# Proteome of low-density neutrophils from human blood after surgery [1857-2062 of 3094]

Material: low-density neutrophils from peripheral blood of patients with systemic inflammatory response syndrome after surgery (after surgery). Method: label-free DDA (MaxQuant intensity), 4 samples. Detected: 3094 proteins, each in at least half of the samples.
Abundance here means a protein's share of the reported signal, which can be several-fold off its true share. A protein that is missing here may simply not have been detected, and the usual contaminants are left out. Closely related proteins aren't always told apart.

rank	symbol	abundance (ppm)	seen_in
1857	RER1	23	4/4
1858	TOMM40	23	4/4
1859	MAPKAPK2	23	4/4
1860	CAPN2	23	3/4
1861	SULT1B1	23	4/4
1862	HM13	23	4/4
1863	GPSM3	23	4/4
1864	CYBC1	23	3/4
1865	TOMM22	23	4/4
1866	SUPT6H	23	4/4
1867	SLC25A20	23	3/4
1868	TMX4	23	4/4
1869	BAZ1B	23	4/4
1870	G3BP1	23	3/4
1871	PTBP3	23	4/4
1872	SEMA4A	23	3/4
1873	RRAGC/RRAGD	23	4/4
1874	RFC3	22	4/4
1875	FAM120A	22	3/4
1876	DCTN3	22	4/4
1877	EXOC2	22	4/4
1878	MYH16	22	4/4
1879	TBK1	22	4/4
1880	UFD1	22	4/4
1881	SNRPA	22	3/4
1882	GRPEL1	22	4/4
1883	PCYT1A	22	3/4
1884	HIP1	22	4/4
1885	EPB41	22	3/4
1886	GTF2I	22	4/4
1887	PCYOX1	22	4/4
1888	CRNKL1	22	4/4
1889	GORASP2	22	4/4
1890	UBA5	22	4/4
1891	MRI1	22	4/4
1892	IVD	22	3/4
1893	PSMB9	22	4/4
1894	HLA-B	22	4/4
1895	BCL2L13	22	4/4
1896	NUP54	22	4/4
1897	UBE2D1/UBE2D4	22	4/4
1898	PMVK	22	4/4
1899	GALT	21	3/4
1900	TAP2	21	4/4
1901	MAGT1	21	4/4
1902	CYB5R1	21	3/4
1903	CSTF1	21	4/4
1904	VPS26C	21	4/4
1905	PDK3	21	4/4
1906	CASP10	21	4/4
1907	NEK7	21	4/4
1908	EEF1E1	21	3/4
1909	ADK	21	2/4
1910	PFAS	21	4/4
1911	AAK1	21	4/4
1912	TAPBP	21	4/4
1913	EIF2B1	21	4/4
1914	DEGS1	21	4/4
1915	GOLGA2	21	4/4
1916	RAB3GAP2	21	4/4
1917	HGS	21	4/4
1918	CREG1	21	3/4
1919	PLCH1	21	4/4
1920	LXN	21	3/4
1921	EFL1	21	4/4
1922	TM9SF4	21	4/4
1923	SLPI	21	4/4
1924	NDUFV2	21	3/4
1925	AP1S2	21	4/4
1926	MTCH2	20	4/4
1927	ADAM10	20	4/4
1928	CNP	20	4/4
1929	RIN3	20	4/4
1930	REEP5	20	2/4
1931	CGGBP1	20	3/4
1932	ALDH1L1	20	2/4
1933	PHKB	20	4/4
1934	NHP2	20	4/4
1935	MIX23	20	4/4
1936	ABR	20	4/4
1937	LARP1	20	4/4
1938	PRKACA	20	4/4
1939	NDUFB4	20	4/4
1940	COMMD2	20	4/4
1941	GZMB	20	3/4
1942	PPT1	20	4/4
1943	FCER1G	20	2/4
1944	OGT	20	4/4
1945	TIMM50	20	4/4
1946	ENSA	20	4/4
1947	ACOX1	20	4/4
1948	SMARCD2	19	4/4
1949	PCM1	19	4/4
1950	CHMP1B	19	2/4
1951	PRPF38A	19	4/4
1952	PRMT5	19	3/4
1953	PRPSAP1	19	4/4
1954	RIPK1	19	4/4
1955	PRKAG1	19	4/4
1956	GPAT3	19	4/4
1957	PFDN6	19	4/4
1958	ABCA2	19	3/4
1959	PPP1R18	19	4/4
1960	MAP2K4	19	3/4
1961	LPGAT1	19	4/4
1962	PRPF31	19	4/4
1963	SEC61B	19	2/4
1964	UMPS	19	4/4
1965	RTCA	19	4/4
1966	CD58	19	4/4
1967	AP2A2	19	4/4
1968	NXF1	19	4/4
1969	EPHX1	19	4/4
1970	PAPOLA	19	4/4
1971	OXCT1	19	4/4
1972	GAS7	19	4/4
1973	POGLUT3	19	4/4
1974	BCLAF1	19	4/4
1975	PPP2R1B	19	4/4
1976	TRADD	18	3/4
1977	JPT1	18	4/4
1978	SAMSN1	18	4/4
1979	WDR37	18	3/4
1980	PIGT	18	4/4
1981	CPSF1	18	3/4
1982	RBMS1/RBMS3	18	4/4
1983	PABPC4	18	4/4
1984	SYNJ1	18	4/4
1985	NCK1	18	3/4
1986	PHPT1	18	4/4
1987	HDLBP	18	4/4
1988	ARSA	18	3/4
1989	YY1	18	4/4
1990	FKBP8	18	4/4
1991	SIRT2	18	4/4
1992	NUP88	18	4/4
1993	TOR4A	18	4/4
1994	SETD3	18	4/4
1995	GGA3	18	4/4
1996	DNAJB1	18	4/4
1997	NCOA5	18	4/4
1998	ATP13A1	18	4/4
1999	THOC3	18	4/4
2000	ACO1	18	4/4
2001	STBD1	18	4/4
2002	ANKRD22	18	4/4
2003	USP39	18	4/4
2004	PIP4K2B	17	3/4
2005	PIGS	17	4/4
2006	RFC2	17	4/4
2007	TRAP1	17	4/4
2008	MBD2	17	4/4
2009	AP2S1	17	4/4
2010	FKBP1B	17	2/4
2011	RBPJ	17	4/4
2012	LITAF	17	2/4
2013	TBC1D15	17	4/4
2014	UROD	17	3/4
2015	BRD4	17	3/4
2016	CBX1	17	3/4
2017	EDC4	17	4/4
2018	PCYT2	17	3/4
2019	DRG2	17	4/4
2020	KDM6A	17	3/4
2021	BOLA2	17	3/4
2022	PPP6R3	17	4/4
2023	UBXN1	17	4/4
2024	RBM22	17	3/4
2025	RNF213	17	4/4
2026	AK3	17	4/4
2027	CST7	17	4/4
2028	CDV3	17	4/4
2029	IKBKB	17	4/4
2030	EMC1	17	4/4
2031	LAIR1	17	4/4
2032	RENBP	17	3/4
2033	CMAS	17	4/4
2034	IMPA2	17	3/4
2035	NDUFV3	17	2/4
2036	PPP1CC	17	4/4
2037	AKT2	17	3/4
2038	SLC3A2	16	4/4
2039	LAMTOR5	16	4/4
2040	AQR	16	4/4
2041	CCDC47	16	2/4
2042	CTR9	16	3/4
2043	NDUFB9	16	4/4
2044	ARSB	16	4/4
2045	DENND3	16	3/4
2046	CIB1	16	3/4
2047	MAP4	16	3/4
2048	NIPSNAP1	16	3/4
2049	STAT6	16	4/4
2050	MIEN1	16	4/4
2051	VPS13C	16	4/4
2052	BNIP2	16	3/4
2053	PDAP1	16	3/4
2054	HDAC6	16	4/4
2055	INPP1	16	4/4
2056	COMMD9	16	4/4
2057	NUP214	16	4/4
2058	LUC7L3	16	4/4
2059	REL	16	4/4
2060	PUS1	16	4/4
2061	METAP1	16	3/4
2062	SCRN1	16	4/4